== pepA, Probable cytosol aminopeptidase in Bacillus subtilis [O32106] ==

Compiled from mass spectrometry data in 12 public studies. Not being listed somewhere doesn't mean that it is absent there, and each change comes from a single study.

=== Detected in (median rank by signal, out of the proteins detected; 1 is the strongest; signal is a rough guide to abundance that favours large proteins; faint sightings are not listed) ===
spores: #100 of 1500 (2 studies, 41 to 170)
pellicle biofilm: #530 of 2500 (1 study)
cultured cells: #520 of 1700 (8 studies, middle half 360 to 710)
spores and germinating cells: #520 of 1500 (1 study)

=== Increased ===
3% ethanol (60 min) vs untreated, in Bacillus subtilis PY79 wild-type cells: 3.4x (n=3)
3% ethanol (60 min) vs untreated, in stressosome deletion strain, in Bacillus subtilis PY79 cells with clean deletion of rsbRA-rsbS and all other stressosome components: 2.9x (n=3)
3% ethanol (60 min) vs untreated, in rsbRA/rsbS stop-codon strain, in Bacillus subtilis PY79 cells with stop codons in rsbRA and rsbS and deletion of other stressosome components: 2.5x (n=3)
20 h vs 8 h of biofilm growth, in pellicle biofilm of Bacillus subtilis NCIB 3610: 2.2x (n=3)
32 h vs 8 h of biofilm growth, in pellicle biofilm of Bacillus subtilis NCIB 3610: 2.4x (n=3)